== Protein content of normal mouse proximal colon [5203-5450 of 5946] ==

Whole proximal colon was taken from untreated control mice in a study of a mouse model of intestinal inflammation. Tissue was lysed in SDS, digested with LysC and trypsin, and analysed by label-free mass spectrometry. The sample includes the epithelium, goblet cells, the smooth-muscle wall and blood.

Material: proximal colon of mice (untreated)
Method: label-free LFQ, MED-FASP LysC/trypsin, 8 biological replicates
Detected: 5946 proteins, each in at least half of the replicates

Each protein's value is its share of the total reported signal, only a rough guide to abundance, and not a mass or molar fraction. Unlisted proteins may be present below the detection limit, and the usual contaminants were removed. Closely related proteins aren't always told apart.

gene	protein name	share (ppm)	seen in
Slc25a40	Mitochondrial glutathione transporter SLC25A40	4.7	8/8
Slc30a1	Proton-coupled zinc antiporter SLC30A1	4.7	8/8
Pnpla8	Calcium-independent phospholipase A2-gamma	4.7	7/8
Abhd13	Protein ABHD13	4.7	7/8
Fmnl2	Formin-like protein 2	4.7	7/8
Syngr3	Synaptogyrin-3	4.7	4/8
Ifngr1	Interferon gamma receptor 1	4.7	7/8
Mfge8	Lactadherin	4.7	8/8
Crlf3	Cytokine receptor-like factor 3	4.7	7/8
Entpd4	Ectonucleoside triphosphate diphosphohydrolase 4	4.7	7/8
Tspan3	Tetraspanin-3	4.7	6/8
Phkg2	Phosphorylase b kinase gamma catalytic chain, liver/testis isoform	4.7	6/8
Pcp4l1	Purkinje cell protein 4-like protein 1	4.7	6/8
Coq8a	Atypical kinase COQ8A, mitochondrial	4.7	8/8
Lpcat4	Lysophospholipid acyltransferase LPCAT4	4.7	8/8
Dipk2a	Divergent protein kinase domain 2A	4.7	8/8
Insl5	Insulin-like peptide INSL5	4.7	8/8
Lipt2	Octanoyl-[acyl-carrier-protein]:protein N-octanoyltransferase LIPT2, mitochondrial	4.6	5/8
Pdss2	All trans-polyprenyl-diphosphate synthase PDSS2	4.6	7/8
Urb1	Nucleolar pre-ribosomal-associated protein 1	4.6	8/8
Dnajc16	DnaJ homolog subfamily C member 16	4.6	8/8
Arsb	Arylsulfatase B	4.6	8/8
Ero1b	ERO1-like protein beta	4.6	8/8
Slc25a32	Solute carrier family 25 member 32	4.6	4/8
Cyfip2	Cytoplasmic FMR1-interacting protein 2	4.6	6/8
Letmd1	LETM1 domain-containing protein 1	4.6	5/8
Cela1	Chymotrypsin-like elastase family member 1	4.6	8/8
Igkv4-70	Ig kappa chain V-VI region NQ5-78.2.6	4.6	5/8
Tacc2	Transforming acidic coiled-coil-containing protein 2	4.6	5/8
D630039A03Rik	RIKEN cDNA D630039A03 gene	4.6	8/8
Tmem168	Transmembrane protein 168	4.6	8/8
Hpf1	Histone PARylation factor 1	4.6	8/8
Otulin	Ubiquitin thioesterase otulin	4.5	6/8
Prr14	Proline-rich protein 14	4.5	8/8
Stxbp6	Syntaxin-binding protein 6	4.5	8/8
Slc35g1	Solute carrier family 35 member G1	4.5	7/8
Fbxo21	F-box only protein 21	4.5	7/8
Mzt2	Mitotic-spindle organizing protein 2	4.5	8/8
Samd4b	Protein Smaug homolog 2	4.5	8/8
Rnf181	E3 ubiquitin-protein ligase RNF181	4.5	8/8
Msr1	Macrophage scavenger receptor types I and II	4.5	8/8
Tmem106b	Transmembrane protein 106B	4.5	8/8
Tgfbr3	Transforming growth factor beta receptor type 3	4.5	8/8
Hyal2	Hyaluronidase-2	4.5	6/8
Phospho1	Phosphoethanolamine/phosphocholine phosphatase	4.5	8/8
Hemk2	Methyltransferase HEMK2	4.5	8/8
Med1	Mediator of RNA polymerase II transcription subunit 1	4.5	8/8
Rgl2	Ral guanine nucleotide dissociation stimulator-like 2	4.5	6/8
Tmem177	Transmembrane protein 177	4.5	7/8
Dnmbp	Dynamin-binding protein	4.4	8/8
Sipa1l1	Signal-induced proliferation-associated 1-like protein 1	4.4	8/8
Pole3	DNA polymerase epsilon subunit 3	4.4	7/8
Gamt	Guanidinoacetate N-methyltransferase	4.4	7/8
Dnmt3a	DNA (cytosine-5)-methyltransferase 3A	4.4	8/8
Psd4	PH and SEC7 domain-containing protein 4	4.4	8/8
Ggcx	Vitamin K-dependent gamma-carboxylase	4.4	7/8
Arvcf	Splicing regulator ARVCF	4.4	8/8
Chek2	Serine/threonine-protein kinase Chk2	4.4	7/8
Gal3st2	Galactose-3-O-sulfotransferase 2	4.4	8/8
Tysnd1	Peroxisomal leader peptide-processing protease	4.4	8/8
Tmem176b	Transmembrane protein 176B	4.4	7/8
Fmn1	Formin-1	4.4	6/8
Ggps1	Geranylgeranyl pyrophosphate synthase	4.4	8/8
Tlcd3a	TLC domain-containing protein 3A	4.4	6/8
Ndfip1	NEDD4 family-interacting protein 1	4.4	6/8
Ctse	Cathepsin E	4.4	8/8
Ptrh1	Probable peptidyl-tRNA hydrolase	4.4	7/8
Rngtt	mRNA-capping enzyme	4.4	6/8
Mtmr3	Phosphatidylinositol-3,5-bisphosphate 3-phosphatase MTMR3	4.4	7/8
Rsf1	Remodeling and spacing factor 1	4.4	8/8
Selenok	Selenoprotein K	4.4	4/8
Rps6kb2	Ribosomal protein S6 kinase beta-2	4.4	8/8
Cox17	Cytochrome c oxidase copper chaperone	4.4	8/8
Igkv6-13	Immunoglobulin kappa variable 6-13	4.4	6/8
Trip6	Thyroid receptor-interacting protein 6	4.4	6/8
Ncf1	Neutrophil cytosol factor 1	4.3	8/8
Naalad2	N-acetylated-alpha-linked acidic dipeptidase 2	4.3	6/8
Ankib1	Ankyrin repeat and IBR domain-containing protein 1	4.3	8/8
Fry	Protein furry homolog	4.3	8/8
Adam9	Disintegrin and metalloproteinase domain-containing protein 9	4.3	7/8
Ccdc88c	Protein Daple	4.3	8/8
Cpn2	Carboxypeptidase N subunit 2	4.3	8/8
Rnf186	E3 ubiquitin-protein ligase RNF186	4.3	8/8
Cln6	Ceroid-lipofuscinosis, neuronal 6	4.3	6/8
Gpr39	G-protein coupled receptor 39	4.3	7/8
Eef1akmt4/Eef1akmt4-Ece2	EEF1A lysine methyltransferase 4	4.3	8/8
Q3TQI7	Splicing factor C9orf78 homolog	4.3	8/8
Map1lc3a	Microtubule-associated protein 1 light chain 3 alpha	4.3	6/8
Snx14	Sorting nexin-14	4.3	8/8
Med12	Mediator of RNA polymerase II transcription subunit 12	4.3	8/8
Panx1	Pannexin-1	4.3	8/8
Pan3	PAN2-PAN3 deadenylation complex subunit Pan3	4.3	8/8
Tmem41a	Transmembrane protein 41A	4.3	5/8
Bod1l	Biorientation of chromosomes in cell division protein 1-like 1	4.3	8/8
Osbpl5	Oxysterol-binding protein-related protein 5	4.3	7/8
Fbxo7	F-box only protein 7	4.2	8/8
Clock	Circadian locomoter output cycles protein kaput	4.2	7/8
Tmem129	E3 ubiquitin-protein ligase TM129	4.2	8/8
Crtc3	CREB-regulated transcription coactivator 3	4.2	7/8
Hspb8	Heat shock protein beta-8	4.2	5/8
Tomm6	Mitochondrial import receptor subunit TOM6 homolog	4.2	6/8
Pop7	Ribonuclease P protein subunit p20	4.2	8/8
Cops7b	COP9 signalosome complex subunit 7b	4.2	8/8
Creg1	Protein CREG1	4.2	8/8
Gle1	mRNA export factor GLE1	4.2	8/8
Podn	Podocan	4.2	7/8
Atxn3	Ataxin-3	4.2	8/8
Ncaph	Condensin complex subunit 2	4.2	5/8
Ubl3	Ubiquitin-like protein 3	4.2	7/8
Smg8	Nonsense-mediated mRNA decay factor SMG8	4.2	8/8
Fto	Alpha-ketoglutarate-dependent dioxygenase FTO	4.2	8/8
Jund	Transcription factor JunD	4.2	8/8
Ino80d	INO80 complex subunit D	4.2	5/8
Trafd1	TRAF-type zinc finger domain-containing protein 1	4.2	7/8
Sting1	Stimulator of interferon genes protein	4.2	7/8
Tmigd1	Transmembrane and immunoglobulin domain-containing protein 1	4.1	6/8
Spink1	Serine protease inhibitor Kazal-type 1	4.1	7/8
Skap2	Src kinase-associated phosphoprotein 2	4.1	8/8
Dnph1	5-hydroxymethyl-dUMP N-hydrolase	4.1	7/8
Cdh11	Cadherin-11	4.1	8/8
Fam110c	Protein FAM110C	4.1	7/8
BC016579	TPA-induced transmembrane protein homolog	4.1	8/8
Morf4l1	Mortality factor 4-like protein 1	4.1	8/8
Rnft1	E3 ubiquitin-protein ligase RNFT1	4.1	5/8
Eogt	EGF domain-specific O-linked N-acetylglucosamine transferase	4.1	6/8
Fam8a1	Family with sequence similarity 8, member A1	4.1	7/8
Plcg1	1-phosphatidylinositol 4,5-bisphosphate phosphodiesterase gamma-1	4.1	5/8
Nfia	Nuclear factor 1 A-type	4.1	7/8
Dnaaf5	Dynein axonemal assembly factor 5	4.1	6/8
Rgs3	Regulator of G-protein signaling 3	4.1	8/8
Daxx	Death domain-associated protein 6	4.1	7/8
Senp3	Sentrin-specific protease 3	4.1	7/8
Elp5	Elongator complex protein 5	4.1	6/8
Saa4	Serum amyloid A-4 protein	4.1	7/8
Dgkq	Diacylglycerol kinase theta	4.1	8/8
Ttc19	Tetratricopeptide repeat protein 19, mitochondrial	4.1	8/8
Vps11	Vacuolar protein sorting-associated protein 11 homolog	4.1	6/8
Utp14a	U3 small nucleolar RNA-associated protein 14 homolog A	4.1	7/8
Ldhd	Probable D-lactate dehydrogenase, mitochondrial	4.1	6/8
Pias1	E3 SUMO-protein ligase PIAS1	4	7/8
Rex1bd	Required for excision 1-B domain-containing protein	4	7/8
Hsd17b13	17-beta-hydroxysteroid dehydrogenase 13	4	7/8
Larp1b	La ribonucleoprotein 1B	4	7/8
Brd3	Bromodomain-containing protein 3	4	6/8
Tdrd7	Tudor domain-containing protein 7	4	7/8
Syp	Synaptophysin	4	5/8
Bcl2	Apoptosis regulator Bcl-2	4	7/8
Tprkb	EKC/KEOPS complex subunit Tprkb	4	8/8
Srgap2	SLIT-ROBO Rho GTPase-activating protein 2	4	7/8
Foxd2	Forkhead box protein D2	4	6/8
Igkv6-15	Immunoglobulin kappa variable 6-15	4	5/8
Map3k4	Mitogen-activated protein kinase kinase kinase 4	4	8/8
Pan2	PAN2-PAN3 deadenylation complex catalytic subunit Pan2	4	7/8
Ipo8	Importin-8	3.9	8/8
Akt2	RAC-beta serine/threonine-protein kinase	3.9	8/8
Rtkn	Rhotekin	3.9	8/8
Cln3	Battenin	3.9	8/8
Eif4e3	Eukaryotic translation initiation factor 4E type 3	3.9	8/8
Kat7	Histone acetyltransferase KAT7	3.9	8/8
Als2cl	ALS2 C-terminal-like protein	3.9	6/8
Parm1	Prostate androgen-regulated mucin-like protein 1 homolog	3.9	8/8
Sipa1	Signal-induced proliferation-associated protein 1	3.9	8/8
Hdac4	Histone deacetylase 4	3.9	7/8
Pak1ip1	p21-activated protein kinase-interacting protein 1	3.9	8/8
Mcc	Mutated in colorectal cancers	3.9	7/8
2700097O09Rik	RIKEN cDNA 2700097O09 gene	3.9	7/8
Meak7	MTOR-associated protein MEAK7	3.9	6/8
Med17	Mediator of RNA polymerase II transcription subunit 17	3.9	7/8
Pbk	Lymphokine-activated killer T-cell-originated protein kinase	3.9	6/8
Dhx8	ATP-dependent RNA helicase DHX8	3.9	7/8
Timm10b	Mitochondrial import inner membrane translocase subunit Tim10 B	3.9	5/8
Ncf2	Neutrophil cytosol factor 2	3.9	7/8
Slc27a2	Long-chain fatty acid transport protein 2	3.9	8/8
Ccdc71l	Coiled-coil domain containing 71 like	3.9	8/8
Usp34	Ubiquitin carboxyl-terminal hydrolase 34	3.9	6/8
Tgtp2/Tgtp1	T-cell-specific guanine nucleotide triphosphate-binding protein 2	3.9	8/8
Sec16b	Protein transport protein Sec16B	3.9	8/8
Cdk4	Cyclin-dependent kinase 4	3.9	8/8
Kmt5c	Histone-lysine N-methyltransferase KMT5C	3.8	7/8
Dennd1b	DENN domain-containing protein 1B	3.8	5/8
Tbce	Tubulin-specific chaperone E	3.8	7/8
Nadk	NAD kinase	3.8	8/8
Hmgcr	3-hydroxy-3-methylglutaryl-coenzyme A reductase	3.8	7/8
Col3a1	Collagen alpha-1(III) chain	3.8	8/8
Shkbp1	SH3KBP1-binding protein 1	3.8	6/8
Dpp8	Dipeptidyl peptidase 8	3.8	6/8
Celf2	CUGBP Elav-like family member 2	3.8	8/8
Cebpz	CCAAT/enhancer-binding protein zeta	3.8	6/8
Znf592	Zinc finger protein 592	3.8	5/8
Chd1l	Chromodomain-helicase-DNA-binding protein 1-like	3.8	7/8
Fyb1	FYN-binding protein 1	3.8	7/8
Thada	tRNA (32-2'-O)-methyltransferase regulator THADA	3.8	7/8
Slc13a2	Solute carrier family 13 member 2	3.8	8/8
Fam83f	Protein FAM83F	3.8	5/8
Tia1	Cytotoxic granule associated RNA binding protein TIA1	3.8	8/8
Rab13	Ras-related protein Rab-13	3.8	6/8
Lyve1	Lymphatic vessel endothelial hyaluronic acid receptor 1	3.8	6/8
Ppm1h	Protein phosphatase 1H	3.8	5/8
Dffa	DNA fragmentation factor subunit alpha	3.8	5/8
Aldh1a2	Retinal dehydrogenase 2	3.7	8/8
Ear6	Ear6 protein	3.7	4/8
Znf512	Zinc finger protein 512	3.7	8/8
Rab11fip5	Rab11 family-interacting protein 5	3.7	7/8
Rpusd3	Mitochondrial mRNA pseudouridine synthase Rpusd3	3.7	8/8
Arhgap35	Rho GTPase-activating protein 35	3.7	8/8
Timmdc1	Complex I assembly factor TIMMDC1, mitochondrial	3.7	4/8
Was	Actin nucleation-promoting factor WAS	3.7	7/8
Bet1	BET1 homolog	3.7	6/8
Trio	Triple functional domain protein	3.7	7/8
B4galnt3	Beta-1,4-N-acetylgalactosaminyltransferase 3	3.7	8/8
Fam50a	Protein FAM50A	3.7	5/8
Phykpl	5-phosphohydroxy-L-lysine phospho-lyase	3.7	7/8
Slc9a6	Sodium/hydrogen exchanger 6	3.7	6/8
Arfrp1	ADP-ribosylation factor-related protein 1	3.7	8/8
Ralgapa1	Ral GTPase-activating protein subunit alpha-1	3.7	8/8
2310061I04Rik	RIKEN cDNA 2310061I04 gene	3.7	8/8
Reps1	RalBP1-associated Eps domain-containing protein 1	3.7	7/8
Naa40	N-alpha-acetyltransferase 40	3.7	8/8
Pgpep1	Pyroglutamyl-peptidase 1	3.7	8/8
Med30	Mediator of RNA polymerase II transcription subunit 30	3.7	8/8
Fndc3b	Fibronectin type III domain-containing protein 3B	3.7	4/8
Nckap1l	Nck-associated protein 1-like	3.7	6/8
Cpsf4	Cleavage and polyadenylation specificity factor subunit 4	3.7	7/8
Coa7	Cytochrome c oxidase assembly factor 7	3.7	4/8
Tor2a	Torsin-2A	3.7	5/8
Smpdl3b	Acid sphingomyelinase-like phosphodiesterase 3b	3.6	8/8
Txndc9	Thioredoxin domain-containing protein 9	3.6	8/8
Apc	Adenomatous polyposis coli protein	3.6	8/8
Mlst8	Target of rapamycin complex subunit LST8	3.6	5/8
Dynlt3	Dynein light chain Tctex-type 3	3.6	7/8
Poglut1	Protein O-glucosyltransferase 1	3.6	4/8
Rif1	Telomere-associated protein RIF1	3.6	7/8
Rpl7l1	Large ribosomal subunit protein uL30-like 1	3.6	8/8
Pi4k2b	Phosphatidylinositol 4-kinase type 2-beta	3.6	6/8
Mideas	Mitotic deacetylase associated SANT domain protein	3.6	7/8
Cep43	Centrosomal protein 43	3.6	7/8
Pank3	Pantothenate kinase 3	3.6	6/8
Arhgef18	Rho guanine nucleotide exchange factor 18	3.6	7/8
Cideb	Lipid transferase CIDEB	3.6	8/8
Rbm6	RNA binding motif protein 6	3.6	8/8
Kcnk6	Potassium channel subfamily K member 6	3.6	5/8
Cmtm7	CKLF-like MARVEL transmembrane domain-containing protein 7	3.6	4/8
Rcsd1	CapZ-interacting protein	3.6	8/8
Gulp1	PTB domain-containing engulfment adapter protein 1	3.6	6/8
Cenpa	Histone H3-like centromeric protein A	3.6	6/8
Fbp1	Fructose-1,6-bisphosphatase 1	3.5	8/8
Dlgap4	Disks large-associated protein 4	3.5	8/8
Fdx1	Adrenodoxin, mitochondrial	3.5	5/8